**Sus scrofa TNS3 – Tensin 3**

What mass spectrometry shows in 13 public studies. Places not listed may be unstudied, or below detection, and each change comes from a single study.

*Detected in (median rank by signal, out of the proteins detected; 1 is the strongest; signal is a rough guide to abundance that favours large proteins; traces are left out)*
* lung lower lobe  no. 760 of 3200 (1 study)
* lung upper lobe  no. 830 of 2900 (1 study)
* lung  no. 1200 of 4600 (1 study)
* pancreas  no. 1500 of 6500 (2 studies, 1300 to 1600)
* left atrium  no. 1600 of 5200 (1 study)
* lung  no. 1500 of 4200 (2 studies, 790 to 2100)
* right atrium  no. 1700 of 5200 (1 study)
* right ventricle  no. 1900 of 5000 (1 study)
* left ventricle  no. 1900 of 5000 (1 study)
* granulosa cells  no. 2100 of 4300 (1 study)
* liver  no. 2500 of 5600 (1 study)
* stomach fundus  no. 1600 of 2400 (1 study)
* stomach pylorus  no. 1900 of 3000 (1 study)
* cerebral cortex  no. 2600 of 4600 (1 study)
* pancreatic ductal organoids  no. 3700 of 8300 (1 study)
* caudate nucleus  no. 3000 of 5100 (1 study)
* endometrium  no. 3000 of 5100 (1 study)

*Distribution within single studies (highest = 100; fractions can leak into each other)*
* proximal colon 100, distal colon 72, jejunum 51

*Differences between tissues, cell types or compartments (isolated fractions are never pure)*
* jejunum vs proximal colon, in gastrointestinal mucus of adult pig: 1.7-fold lower (n=3)